## Bordetella pertussis BP1946 MarR-family transcriptional regulator

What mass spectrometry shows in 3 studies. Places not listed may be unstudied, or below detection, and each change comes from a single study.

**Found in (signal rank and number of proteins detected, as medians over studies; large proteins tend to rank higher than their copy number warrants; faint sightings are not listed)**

cultured cells | rank 910 of 1900 (2 studies, 900 to 930)

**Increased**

hfq deletion vs wild type, both in iron-replete medium, in Bordetella pertussis Tohama I cultured in Steiner-Scholte medium: quantified only in hfq mutant iron-replete (n=4)

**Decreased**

hfq deletion vs wild type, both in iron-depleted medium, in Bordetella pertussis Tohama I cultured in Steiner-Scholte medium: 3.1× (n=4)